**Mageb6b1 – MAGE family member B6B1, Rattus norvegicus**

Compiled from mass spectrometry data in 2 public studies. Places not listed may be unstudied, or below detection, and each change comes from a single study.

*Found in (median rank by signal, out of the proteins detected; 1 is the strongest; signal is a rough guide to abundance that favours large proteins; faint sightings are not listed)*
- testis | #2200 of 5600 (1 study)

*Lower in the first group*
- hippocampus of 8.5-month-old male rats; NHE6 knockout vs wild type: 1.8x (n=7)

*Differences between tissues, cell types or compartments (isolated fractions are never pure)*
- Rattus norvegicus; testis vs kidney: quantified only in testis (n=4)